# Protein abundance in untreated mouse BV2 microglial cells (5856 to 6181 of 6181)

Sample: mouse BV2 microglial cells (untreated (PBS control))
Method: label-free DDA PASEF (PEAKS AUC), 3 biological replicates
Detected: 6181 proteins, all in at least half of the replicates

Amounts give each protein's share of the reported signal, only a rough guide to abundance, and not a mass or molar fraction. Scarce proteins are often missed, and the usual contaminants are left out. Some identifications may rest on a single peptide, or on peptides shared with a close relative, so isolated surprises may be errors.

| rank | symbol | description | share (ppm) |
| --- | --- | --- | --- |
| 5856 | Lgals9 | Galectin-9 | 2.7 |
| 5857 | Nf2 | Merlin | 2.7 |
| 5858 | Tk1 | Thymidine kinase, cytosolic | 2.7 |
| 5859 | Gk5 | Glycerol kinase 5 | 2.7 |
| 5860 | Arhgap26 | Rho GTPase-activating protein 26 | 2.7 |
| 5861 | Troap | Tastin | 2.7 |
| 5862 | Abcd4 | Lysosomal cobalamin transporter ABCD4 | 2.7 |
| 5863 | Vmp1 | Vacuole membrane protein 1 | 2.7 |
| 5864 | Gpsm1 | G-protein-signaling modulator 1 | 2.7 |
| 5865 | Fbxo33 | F-box only protein 33 | 2.6 |
| 5866 | Dcun1d1 | DCN1-like protein 1 | 2.6 |
| 5867 | Reep6 | Receptor expression-enhancing protein 6 | 2.6 |
| 5868 | Dyrk1b | Dual specificity tyrosine-phosphorylation-regulated kinase 1B | 2.6 |
| 5869 | Ino80b | INO80 complex subunit B | 2.6 |
| 5870 | Mon1b | Vacuolar fusion protein MON1 homolog B | 2.6 |
| 5871 | Gigyf1 | GRB10-interacting GYF protein 1 | 2.6 |
| 5872 | Armc9 | LisH domain-containing protein ARMC9 | 2.6 |
| 5873 | Prkcb | Protein kinase C beta type | 2.6 |
| 5874 | Stk11ip | Serine/threonine-protein kinase 11-interacting protein | 2.6 |
| 5875 | Npc1 | NPC intracellular cholesterol transporter 1 | 2.6 |
| 5876 | Snx7 | Sorting nexin-7 | 2.6 |
| 5877 | Dgkh | Diacylglycerol kinase eta | 2.6 |
| 5878 | Gnptg | N-acetylglucosamine-1-phosphotransferase subunit gamma | 2.6 |
| 5879 | Cyth2 | Cytohesin-2 | 2.6 |
| 5880 | Prag1 | Inactive tyrosine-protein kinase PRAG1 | 2.6 |
| 5881 | Ctnna2 | Catenin alpha-2 | 2.6 |
| 5882 | Ddx59 | Probable ATP-dependent RNA helicase DDX59 | 2.6 |
| 5883 | Maco1 | Macoilin | 2.6 |
| 5884 | Trabd | TraB domain-containing protein | 2.6 |
| 5885 | Smcr8 | Guanine nucleotide exchange protein SMCR8 | 2.5 |
| 5886 | Sirt7 | NAD-dependent protein deacetylase sirtuin-7 | 2.5 |
| 5887 | Pced1b | PC-esterase domain-containing protein 1B | 2.5 |
| 5888 | Ppp3cb | Serine/threonine-protein phosphatase 2B catalytic subunit beta isoform | 2.5 |
| 5889 | Mrm1 | rRNA methyltransferase 1, mitochondrial | 2.5 |
| 5890 | Cnot6l | CCR4-NOT transcription complex subunit 6-like | 2.5 |
| 5891 | Prkd1 | Serine/threonine-protein kinase D1 | 2.5 |
| 5892 | Lacc1 | Purine nucleoside phosphorylase LACC1 | 2.5 |
| 5893 | Mgat5 | Alpha-1,6-mannosylglycoprotein 6-beta-N-acetylglucosaminyltransferase A | 2.5 |
| 5894 | Exoc6b | Exocyst complex component 6B | 2.5 |
| 5895 | Zbtb45 | Zinc finger and BTB domain-containing protein 45 | 2.5 |
| 5896 | Ap4m1 | AP-4 complex subunit mu-1 | 2.5 |
| 5897 | Marchf6 | E3 ubiquitin-protein ligase MARCHF6 | 2.5 |
| 5898 | Gstt3 | Glutathione S-transferase theta-3 | 2.5 |
| 5899 | Atp7a | Copper-transporting ATPase 1 | 2.5 |
| 5900 | COA4 | Cytochrome c oxidase assembly factor 4 homolog, mitochondrial | 2.5 |
| 5901 | Rabl2 | Rab-like protein 2A | 2.5 |
| 5902 | Fgd6 | FYVE, RhoGEF and PH domain-containing protein 6 | 2.5 |
| 5903 | Dcp2 | m7GpppN-mRNA hydrolase | 2.5 |
| 5904 | Mzt2 | Mitotic-spindle organizing protein 2 | 2.5 |
| 5905 | Cep128 | Centrosomal protein of 128 kDa | 2.5 |
| 5906 | Fyco1 | FYVE and coiled-coil domain-containing protein 1 | 2.5 |
| 5907 | Tubb4b | Tubulin beta-4B chain | 2.5 |
| 5908 | Galnt1 | Polypeptide N-acetylgalactosaminyltransferase 1 | 2.5 |
| 5909 | Tmem201 | Transmembrane protein 201 | 2.5 |
| 5910 | Atg12 | Ubiquitin-like protein ATG12 | 2.5 |
| 5911 | Myh11 | Myosin-11 | 2.5 |
| 5912 | Nudt8 | Mitochondrial coenzyme A diphosphatase NUDT8 | 2.5 |
| 5913 | Atpsckmt | ATP synthase subunit C lysine N-methyltransferase | 2.5 |
| 5914 | Prkci | Protein kinase C iota type | 2.4 |
| 5915 | Fbrs | Probable fibrosin-1 | 2.4 |
| 5916 | Rab11fip2 | Rab11 family-interacting protein 2 | 2.4 |
| 5917 | Gpt2 | Alanine aminotransferase 2 | 2.4 |
| 5918 | Usp12 | Ubiquitin carboxyl-terminal hydrolase 12 | 2.4 |
| 5919 | Xdh | Xanthine dehydrogenase/oxidase | 2.4 |
| 5920 | Gab2 | GRB2-associated-binding protein 2 | 2.4 |
| 5921 | Slc39a1 | Zinc transporter ZIP1 | 2.4 |
| 5922 | Mpp7 | MAGUK p55 subfamily member 7 | 2.4 |
| 5923 | Itfg2 | KICSTOR complex protein ITFG2 | 2.4 |
| 5924 | Rab12 | Ras-related protein Rab-12 | 2.4 |
| 5925 | Arl15 | ADP-ribosylation factor-like protein 15 | 2.4 |
| 5926 | Bet1 | BET1 homolog | 2.4 |
| 5927 | Abcc5 | ATP-binding cassette sub-family C member 5 | 2.4 |
| 5928 | Wdr60 |  | 2.4 |
| 5929 | Tepsin | AP-4 complex accessory subunit Tepsin | 2.4 |
| 5930 | Agfg2 | Arf-GAP domain and FG repeat-containing protein 2 | 2.4 |
| 5931 | Tmem51 | Transmembrane protein 51 | 2.3 |
| 5932 | Man2a2 | Alpha-mannosidase 2x | 2.3 |
| 5933 | Sipa1l3 | Signal-induced proliferation-associated 1-like protein 3 | 2.3 |
| 5934 | Nudt4 | Diphosphoinositol polyphosphate phosphohydrolase 2 | 2.3 |
| 5935 | Rhob | Rho-related GTP-binding protein RhoB | 2.3 |
| 5936 | Lats1 | Serine/threonine-protein kinase LATS1 | 2.3 |
| 5937 | C2cd2l | Phospholipid transfer protein C2CD2L | 2.3 |
| 5938 | C1qc | Complement C1q subcomponent subunit C | 2.3 |
| 5939 | Ttc32 | Tetratricopeptide repeat protein 32 | 2.3 |
| 5940 | Becn1 | Beclin-1 | 2.3 |
| 5941 | Cenpt | Centromere protein T | 2.3 |
| 5942 | Hps6 | BLOC-2 complex member HPS6 | 2.3 |
| 5943 | Cep131 | Centrosomal protein of 131 kDa | 2.3 |
| 5944 | Znf740 | Zinc finger protein 740 | 2.3 |
| 5945 | Snx14 | Sorting nexin-14 | 2.3 |
| 5946 | Plce1 | 1-phosphatidylinositol 4,5-bisphosphate phosphodiesterase epsilon-1 | 2.3 |
| 5947 | Tmem104 | Transmembrane protein 104 | 2.3 |
| 5948 | B3glct | Beta-1,3-glucosyltransferase | 2.3 |
| 5949 | Irgq | Immunity-related GTPase family Q protein | 2.3 |
| 5950 | Crtc3 | CREB-regulated transcription coactivator 3 | 2.2 |
| 5951 | Stmn2 | Stathmin-2 | 2.2 |
| 5952 | Rbm12b2 | RNA-binding protein 12B-B | 2.2 |
| 5953 | Zcchc4 | rRNA N(6)-adenosine-methyltransferase ZCCHC4 | 2.2 |
| 5954 | Edrf1 | Erythroid differentiation-related factor 1 | 2.2 |
| 5955 | Pafah2 | Platelet-activating factor acetylhydrolase 2, cytoplasmic | 2.2 |
| 5956 | Cr1l | Complement component receptor 1-like protein | 2.2 |
| 5957 | Zranb3 | DNA annealing helicase and endonuclease ZRANB3 | 2.2 |
| 5958 | Zc3h10 | Zinc finger CCCH domain-containing protein 10 | 2.2 |
| 5959 | Necap1 | Adaptin ear-binding coat-associated protein 1 | 2.2 |
| 5960 | Tpcn1 | Two pore calcium channel protein 1 | 2.2 |
| 5961 | Ube2e3 | Ubiquitin-conjugating enzyme E2 E3 | 2.2 |
| 5962 | Ube2v2 | Ubiquitin-conjugating enzyme E2 variant 2 | 2.2 |
| 5963 | Bard1 | BRCA1-associated RING domain protein 1 | 2.2 |
| 5964 | Ndel1 | Nuclear distribution protein nudE-like 1 | 2.2 |
| 5965 | Cenpx | Centromere protein X | 2.2 |
| 5966 | Inip | SOSS complex subunit C | 2.2 |
| 5967 | Skp2 | S-phase kinase-associated protein 2 | 2.2 |
| 5968 | Abl1 | Tyrosine-protein kinase ABL1 | 2.2 |
| 5969 | Nrm | Nurim | 2.2 |
| 5970 | Sinhcaf | SIN3-HDAC complex-associated factor | 2.2 |
| 5971 | Inpp5f | Phosphatidylinositide phosphatase SAC2 | 2.2 |
| 5972 | Tssc4 | U5 small nuclear ribonucleoprotein TSSC4 | 2.2 |
| 5973 | Snapc1 | snRNA-activating protein complex subunit 1 | 2.2 |
| 5974 | Cenps | Centromere protein S | 2.2 |
| 5975 | Obscn | Obscurin | 2.2 |
| 5976 | Adam8 | Disintegrin and metalloproteinase domain-containing protein 8 | 2.2 |
| 5977 | Trim8 | E3 ubiquitin-protein ligase TRIM8 | 2.2 |
| 5978 | Kmt2b | Histone-lysine N-methyltransferase 2B | 2.1 |
| 5979 | Kctd13 | BTB/POZ domain-containing adapter for CUL3-mediated RhoA degradation protein 1 | 2.1 |
| 5980 | Alkbh8 | tRNA (carboxymethyluridine(34)-5-O)-methyltransferase ALKBH8 | 2.1 |
| 5981 | Katnbl1 | KATNB1-like protein 1 | 2.1 |
| 5982 | Mtarc1 | Mitochondrial amidoxime-reducing component 1 | 2.1 |
| 5983 | Wdr13 | WD repeat-containing protein 13 | 2.1 |
| 5984 | Atp2c1 | Calcium-transporting ATPase type 2C member 1 | 2.1 |
| 5985 | Eif4a2 | Eukaryotic initiation factor 4A-II | 2.1 |
| 5986 | Lsm11 | U7 snRNA-associated Sm-like protein LSm11 | 2.1 |
| 5987 | Bcl10 | B-cell lymphoma/leukemia 10 | 2.1 |
| 5988 | Habp4 | Intracellular hyaluronan-binding protein 4 | 2.1 |
| 5989 | Commd7 | COMM domain-containing protein 7 | 2.1 |
| 5990 | Dip2a | Disco-interacting protein 2 homolog A | 2.1 |
| 5991 | Ccnt2 | Cyclin-T2 | 2.1 |
| 5992 | Ptpre | Receptor-type tyrosine-protein phosphatase epsilon | 2.1 |
| 5993 | Map2k5 | Dual specificity mitogen-activated protein kinase kinase 5 | 2 |
| 5994 | Tulp2 | Tubby-related protein 2 | 2 |
| 5995 | Suds3 | Sin3 histone deacetylase corepressor complex component SDS3 | 2 |
| 5996 | Hsd17b13 | 17-beta-hydroxysteroid dehydrogenase 13 | 2 |
| 5997 | Nedd1 | Protein NEDD1 | 2 |
| 5998 | Cenpu | Centromere protein U | 2 |
| 5999 | Ptgir | Prostacyclin receptor | 2 |
| 6000 | Klhl6 | Kelch-like protein 6 | 2 |
| 6001 | Tmem167a | Protein kish-A | 2 |
| 6002 | Tnrc6c | Trinucleotide repeat-containing gene 6C protein | 2 |
| 6003 | Erc2 | ERC protein 2 | 2 |
| 6004 | Kif9 | Kinesin-like protein KIF9 | 2 |
| 6005 | Polb | DNA polymerase beta | 2 |
| 6006 | Sugp2 | SURP and G-patch domain-containing protein 2 | 2 |
| 6007 | Naip5 | Baculoviral IAP repeat-containing protein 1e | 2 |
| 6008 | Tubb2a | Tubulin beta-2A chain | 1.9 |
| 6009 | Txnrd3 | Thioredoxin reductase 3 | 1.9 |
| 6010 | Coq3 | Ubiquinone biosynthesis O-methyltransferase, mitochondrial | 1.9 |
| 6011 | Fam53c | Protein FAM53C | 1.9 |
| 6012 | Fdx2 | Ferredoxin-2, mitochondrial | 1.9 |
| 6013 | Dolk | Dolichol kinase | 1.9 |
| 6014 | Pyroxd1 | Pyridine nucleotide-disulfide oxidoreductase domain-containing protein 1 | 1.9 |
| 6015 | Nek1 | Serine/threonine-protein kinase Nek1 | 1.9 |
| 6016 | Snapc5 | snRNA-activating protein complex subunit 5 | 1.9 |
| 6017 | Serpinb8 | Serpin B8 | 1.9 |
| 6018 | Pik3cb | Phosphatidylinositol 4,5-bisphosphate 3-kinase catalytic subunit beta isoform | 1.9 |
| 6019 | Rnpc3 | RNA-binding region-containing protein 3 | 1.9 |
| 6020 | Usb1 | U6 snRNA phosphodiesterase 1 | 1.9 |
| 6021 | Edem2 | ER degradation-enhancing alpha-mannosidase-like protein 2 | 1.9 |
| 6022 | Abi2 | Abl interactor 2 | 1.9 |
| 6023 | Cdan1 | Codanin-1 | 1.8 |
| 6024 | Sh3bp2 | SH3 domain-binding protein 2 | 1.8 |
| 6025 | Heatr5a | HEAT repeat-containing protein 5A | 1.8 |
| 6026 | Med29 | Mediator of RNA polymerase II transcription subunit 29 | 1.8 |
| 6027 | Jtb | Protein JTB | 1.8 |
| 6028 | Ebag9 | Receptor-binding cancer antigen expressed on SiSo cells | 1.8 |
| 6029 | Iba57 | Iron-sulfur cluster assembly factor IBA57, mitochondrial | 1.8 |
| 6030 | Usp11 | Ubiquitin carboxyl-terminal hydrolase 11 | 1.8 |
| 6031 | MACIR |  | 1.8 |
| 6032 | Adam9 | Disintegrin and metalloproteinase domain-containing protein 9 | 1.8 |
| 6033 | Rad54l2 | Helicase ARIP4 | 1.8 |
| 6034 | Ppp1r13l | RelA-associated inhibitor | 1.8 |
| 6035 | Kdm4c | Lysine-specific demethylase 4C | 1.8 |
| 6036 | Creb1 | Cyclic AMP-responsive element-binding protein 1 | 1.8 |
| 6037 | Purg | Purine-rich element-binding protein gamma | 1.7 |
| 6038 | Plxna1 | Plexin-A1 | 1.7 |
| 6039 | Fbxl8 | F-box/LRR-repeat protein 8 | 1.7 |
| 6040 | Osbpl2 | Oxysterol-binding protein-related protein 2 | 1.7 |
| 6041 | Rap2a | Ras-related protein Rap-2a | 1.7 |
| 6042 | Fn3krp | Ketosamine-3-kinase | 1.7 |
| 6043 | Clcn5 | H(+)/Cl(-) exchange transporter 5 | 1.7 |
| 6044 | Taf1a | TATA box-binding protein-associated factor RNA polymerase I subunit A | 1.7 |
| 6045 | Lrch4 | Leucine-rich repeat and calponin homology domain-containing protein 4 | 1.7 |
| 6046 | Kmt2c | Histone-lysine N-methyltransferase 2C | 1.7 |
| 6047 | Kat5 | Histone acetyltransferase KAT5 | 1.7 |
| 6048 | Anapc10 | Anaphase-promoting complex subunit 10 | 1.7 |
| 6049 | Sprtn | DNA-dependent metalloprotease SPRTN | 1.7 |
| 6050 | Neurl2 | Neuralized-like protein 2 | 1.7 |
| 6051 | Brd8 | Bromodomain-containing protein 8 | 1.7 |
| 6052 | Lpgat1 | Acyl-CoA:lysophosphatidylglycerol acyltransferase 1 | 1.7 |
| 6053 | Sik2 | Serine/threonine-protein kinase SIK2 | 1.7 |
| 6054 | Znf511 | Zinc finger protein 511 | 1.7 |
| 6055 | Rmc1 | Regulator of MON1-CCZ1 complex | 1.7 |
| 6056 | Ctnnb1 | Catenin beta-1 | 1.7 |
| 6057 | Znrf1 | E3 ubiquitin-protein ligase ZNRF1 | 1.6 |
| 6058 | Terf1 | Telomeric repeat-binding factor 1 | 1.6 |
| 6059 | Aldh1l1 | Cytosolic 10-formyltetrahydrofolate dehydrogenase | 1.6 |
| 6060 | Usp33 | Ubiquitin carboxyl-terminal hydrolase 33 | 1.6 |
| 6061 | Ccdc186 | Coiled-coil domain-containing protein 186 | 1.6 |
| 6062 | Aptx | Aprataxin | 1.6 |
| 6063 | Rbak | RB-associated KRAB zinc finger protein | 1.6 |
| 6064 | Zdhhc5 | Palmitoyltransferase ZDHHC5 | 1.6 |
| 6065 | Hltf | Helicase-like transcription factor | 1.6 |
| 6066 | Igsf6 | Immunoglobulin superfamily member 6 | 1.6 |
| 6067 | Tank | TRAF family member-associated NF-kappa-B activator | 1.6 |
| 6068 | Smpd2 | Sphingomyelin phosphodiesterase 2 | 1.6 |
| 6069 | Ube2j1 | Ubiquitin-conjugating enzyme E2 J1 | 1.6 |
| 6070 | Pank4 | 4'-phosphopantetheine phosphatase | 1.6 |
| 6071 | Wrap53 | Telomerase Cajal body protein 1 | 1.6 |
| 6072 | Tcf3 | Transcription factor E2-alpha | 1.6 |
| 6073 | Mdp1 | Magnesium-dependent phosphatase 1 | 1.6 |
| 6074 | Zbtb17 | Zinc finger and BTB domain-containing protein 17 | 1.6 |
| 6075 | Tvp23b | Golgi apparatus membrane protein TVP23 homolog B | 1.5 |
| 6076 | Ctdspl | CTD small phosphatase-like protein | 1.5 |
| 6077 | Ctdsp1 | Carboxy-terminal domain RNA polymerase II polypeptide A small phosphatase 1 | 1.5 |
| 6078 | Atf6b | Cyclic AMP-dependent transcription factor ATF-6 beta | 1.5 |
| 6079 | Slc35c1 | GDP-fucose transporter 1 | 1.5 |
| 6080 | Znf503 | Zinc finger protein 503 | 1.5 |
| 6081 | Slc30a5 | Proton-coupled zinc antiporter SLC30A5 | 1.5 |
| 6082 | Nabp2 | SOSS complex subunit B1 | 1.5 |
| 6083 | Prxl2a | Peroxiredoxin-like 2A | 1.5 |
| 6084 | Drap1 | Dr1-associated corepressor | 1.5 |
| 6085 | Slc38a7 | Sodium-coupled neutral amino acid transporter 7 | 1.5 |
| 6086 | Hlcs | Biotin--protein ligase | 1.5 |
| 6087 | Wdr34 |  | 1.5 |
| 6088 | Cep63 | Centrosomal protein of 63 kDa | 1.5 |
| 6089 | Slc4a8 | Electroneutral sodium bicarbonate exchanger 1 | 1.4 |
| 6090 | Tnfaip2 | Tumor necrosis factor alpha-induced protein 2 | 1.4 |
| 6091 | Zmat3 | Zinc finger matrin-type protein 3 | 1.4 |
| 6092 | Araf | Serine/threonine-protein kinase A-Raf | 1.4 |
| 6093 | Dmac2l | ATP synthase subunit s, mitochondrial | 1.4 |
| 6094 | Dapk3 | Death-associated protein kinase 3 | 1.4 |
| 6095 | Coa6 | Cytochrome c oxidase assembly factor 6 homolog | 1.4 |
| 6096 | Rbms2 | RNA-binding motif, single-stranded-interacting protein 2 | 1.4 |
| 6097 | Pigm | GPI alpha-1,4-mannosyltransferase I, catalytic subunit | 1.4 |
| 6098 | Zcchc10 | Zinc finger CCHC domain-containing protein 10 | 1.4 |
| 6099 | Ccdc77 | Coiled-coil domain-containing protein 77 | 1.4 |
| 6100 | Csnk1g1 | Casein kinase I isoform gamma-1 | 1.4 |
| 6101 | Cbx2 | Chromobox protein homolog 2 | 1.4 |
| 6102 | Bcl7a | B-cell CLL/lymphoma 7 protein family member A | 1.4 |
| 6103 | Cyp27a1 | Sterol 26-hydroxylase, mitochondrial | 1.3 |
| 6104 | Znf318 | Zinc finger protein 318 | 1.3 |
| 6105 | Pyhin1 | Pyrin and HIN domain-containing protein 1 | 1.3 |
| 6106 | Prmt9 | Protein arginine N-methyltransferase 9 | 1.3 |
| 6107 | Wasf1 | Actin-binding protein WASF1 | 1.3 |
| 6108 | Rngtt | mRNA-capping enzyme | 1.3 |
| 6109 | Cnot8 | CCR4-NOT transcription complex subunit 8 | 1.3 |
| 6110 | Snx20 | Sorting nexin-20 | 1.3 |
| 6111 | Csnk1g2 | Casein kinase I isoform gamma-2 | 1.3 |
| 6112 | Magi1 | Membrane-associated guanylate kinase, WW and PDZ domain-containing protein 1 | 1.3 |
| 6113 | Gabarapl1 | Gamma-aminobutyric acid receptor-associated protein-like 1 | 1.3 |
| 6114 | Snap25 | Synaptosomal-associated protein 25 | 1.3 |
| 6115 | Ccm2 | Cerebral cavernous malformations protein 2 homolog | 1.2 |
| 6116 | Angptl2 | Angiopoietin-related protein 2 | 1.2 |
| 6117 | Spring |  | 1.2 |
| 6118 | Zswim3 | Zinc finger SWIM domain-containing protein 3 | 1.2 |
| 6119 | Hacd2 | Very-long-chain (3R)-3-hydroxyacyl-CoA dehydratase 2 | 1.2 |
| 6120 | Dhx57 | Putative ATP-dependent RNA helicase DHX57 | 1.2 |
| 6121 | Ptbp2 | Polypyrimidine tract-binding protein 2 | 1.2 |
| 6122 | Zfp292 | Zinc finger protein 292 | 1.1 |
| 6123 | Sh3rf1 | E3 ubiquitin-protein ligase SH3RF1 | 1.1 |
| 6124 | Wdr20 | WD repeat-containing protein 20 | 1.1 |
| 6125 | Lin54 | Protein lin-54 homolog | 1.1 |
| 6126 | Rasal1 | RasGAP-activating-like protein 1 | 1.1 |
| 6127 | Rest | RE1-silencing transcription factor | 1.1 |
| 6128 | Zfp27 | Zinc finger protein 27 | 1.1 |
| 6129 | Kdm2b | Lysine-specific demethylase 2B | 1.1 |
| 6130 | Mafk | Transcription factor MafK | 1.1 |
| 6131 | Fam118a | Protein FAM118A | 1.1 |
| 6132 | Dnajc22 | DnaJ homolog subfamily C member 22 | 1.1 |
| 6133 | Rgp1 | RAB6A-GEF complex partner protein 2 | 1 |
| 6134 | Rps6kb2 | Ribosomal protein S6 kinase beta-2 | 1 |
| 6135 | Caap1 | Caspase activity and apoptosis inhibitor 1 | 1 |
| 6136 | Slc33a1 | Acetyl-coenzyme A transporter 1 | 1 |
| 6137 | Lgals4 | Galectin-4 | 1 |
| 6138 | Stk25 | Serine/threonine-protein kinase 25 | 1 |
| 6139 | Arl6ip4 | ADP-ribosylation factor-like protein 6-interacting protein 4 | 1 |
| 6140 | Lrrc75a | Leucine-rich repeat-containing protein 75A | 0.98 |
| 6141 | Odf2 | Outer dense fiber protein 2 | 0.96 |
| 6142 | Mthfsd | Methenyltetrahydrofolate synthase domain-containing protein | 0.94 |
| 6143 | Oser1 | Oxidative stress-responsive serine-rich protein 1 | 0.94 |
| 6144 | Zfp646 | Zinc finger protein 646 | 0.93 |
| 6145 | Hsf1 | Heat shock factor protein 1 | 0.93 |
| 6146 | Micall1 | MICAL-like protein 1 | 0.92 |
| 6147 | Lmod1 | Leiomodin-1 | 0.92 |
| 6148 | Pja1 | E3 ubiquitin-protein ligase Praja-1 | 0.91 |
| 6149 | Apc | Adenomatous polyposis coli protein | 0.9 |
| 6150 | Tgif1 | Homeobox protein TGIF1 | 0.9 |
| 6151 | Naa38 | N-alpha-acetyltransferase 38, NatC auxiliary subunit | 0.89 |
| 6152 | Trim47 | E3 ubiquitin-protein ligase TRIM47 | 0.89 |
| 6153 | Ssh2 | Protein phosphatase Slingshot homolog 2 | 0.89 |
| 6154 | Trim14 | Tripartite motif-containing protein 14 | 0.88 |
| 6155 | Arl6 | ADP-ribosylation factor-like protein 6 | 0.86 |
| 6156 | Frs2 | Fibroblast growth factor receptor substrate 2 | 0.86 |
| 6157 | Pygm | Glycogen phosphorylase, muscle form | 0.82 |
| 6158 | Mnda |  | 0.82 |
| 6159 | Irf2 | Interferon regulatory factor 2 | 0.8 |
| 6160 | Coq8b | Atypical kinase COQ8B, mitochondrial | 0.8 |
| 6161 | Ring1 | E3 ubiquitin-protein ligase RING1 | 0.78 |
| 6162 | Mcur1 | Mitochondrial calcium uniporter regulator 1 | 0.78 |
| 6163 | Klf8 | Krueppel-like factor 8 | 0.74 |
| 6164 | Ap4s1 | AP-4 complex subunit sigma-1 | 0.74 |
| 6165 | Rcsd1 | CapZ-interacting protein | 0.73 |
| 6166 | Polh | DNA polymerase eta | 0.68 |
| 6167 | Cep97 | Centrosomal protein of 97 kDa | 0.67 |
| 6168 | Rpp14 | Ribonuclease P protein subunit p14 | 0.66 |
| 6169 | Adnp2 | Activity-dependent neuroprotector homeobox protein 2 | 0.64 |
| 6170 | Cemip2 | Cell surface hyaluronidase | 0.64 |
| 6171 | Svil | Supervillin | 0.63 |
| 6172 | Cetn1 | Centrin-1 | 0.56 |
| 6173 | Trim16 | Tripartite motif-containing protein 16 | 0.55 |
| 6174 | Otud3 | OTU domain-containing protein 3 | 0.53 |
| 6175 | Ntpcr | Cancer-related nucleoside-triphosphatase homolog | 0.5 |
| 6176 | Dnajc19 | Mitochondrial import inner membrane translocase subunit TIM14 | 0.48 |
| 6177 | Zfp184 | Zinc finger protein 184 | 0.36 |
| 6178 | Pknox2 | Homeobox protein PKNOX2 | 0.35 |
| 6179 | Pknox1 | Homeobox protein PKNOX1 | 0.35 |
| 6180 | Tle1 | Transducin-like enhancer protein 1 | 0.27 |
| 6181 | Esco2 | N-acetyltransferase ESCO2 | 0.17 |